## Sus scrofa PSMC3 (Proteasome 26S subunit, ATPase 3)

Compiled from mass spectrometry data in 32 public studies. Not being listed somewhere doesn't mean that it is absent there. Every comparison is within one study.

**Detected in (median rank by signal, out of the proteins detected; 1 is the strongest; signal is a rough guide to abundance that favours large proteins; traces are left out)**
  endometrium | rank 300 of 5100 (1 study)
  oocytes | rank 190 of 1700 (1 study)
  IPEC-J2 cells | rank 240 of 2000 (1 study)
  granulosa cells | rank 370 of 3700 (2 studies, 260 to 480)
  left ventricle | rank 430 of 5000 (1 study)
  anterior pituitary cells | rank 520 of 6400 (1 study)
  right ventricle | rank 490 of 5000 (1 study)
  left atrium | rank 500 of 5200 (1 study)
  right atrium | rank 540 of 5200 (1 study)
  IPEC-J2 cells (Sus scrofa with Salmonella enterica) | rank 350 of 2100 (1 study)
  lung | rank 520 of 4200 (2 studies, 460 to 580)
  peripheral blood mononuclear cells | rank 490 of 2800 (1 study)
  skeletal muscle | rank 570 of 3000 (1 study)
  longissimus dorsi muscle | rank 760 of 5100 (1 study)
  ileum | rank 610 of 3300 (1 study)
  distal colon | rank 610 of 3200 (1 study)
  pancreas | rank 840 of 6000 (1 study)
  airway leukocytes | rank 570 of 2400 (1 study)
  heart | rank 440 of 1400 (1 study)
  lung | rank 830 of 4600 (1 study)
  small intestine submucosa | rank 440 of 1300 (1 study)
  duodenum | rank 730 of 3500 (1 study)
  kidney | rank 710 of 3300 (1 study)
  proximal colon | rank 740 of 3500 (1 study)
  lung upper lobe | rank 680 of 2900 (1 study)
  cerebral cortex | rank 860 of 4600 (1 study)
  lung lower lobe | rank 740 of 3200 (1 study)
  sperm | rank 550 of 1500 (2 studies, 470 to 640)
  liver | rank 870 of 3700 (2 studies, 760 to 990)
  caudate nucleus | rank 1000 of 5100 (1 study)
  cecum | rank 950 of 3500 (1 study)
  stomach pylorus | rank 880 of 3000 (1 study)
  sperm | rank 690 of 1700 (1 study)
  heart | rank 820 of 2400 (1 study)
  vocal fold | rank 680 of 1600 (1 study)
  breast | rank 800 of 2200 (1 study)
  heart left ventricle | rank 880 of 2400 (2 studies, 780 to 970)
  fermented sausage (Sus scrofa with Lactococcus lactis) | rank 900 of 1900 (1 study)
  jejunum | rank 1300 of 3500 (1 study)
  stomach fundus | rank 1300 of 2400 (1 study)

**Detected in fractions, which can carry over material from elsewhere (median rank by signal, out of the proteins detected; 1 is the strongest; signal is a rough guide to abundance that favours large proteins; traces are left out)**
  kidney, cytosol | rank 440 of 1600 (1 study)
  liver, microsomes | rank 450 of 1600 (1 study)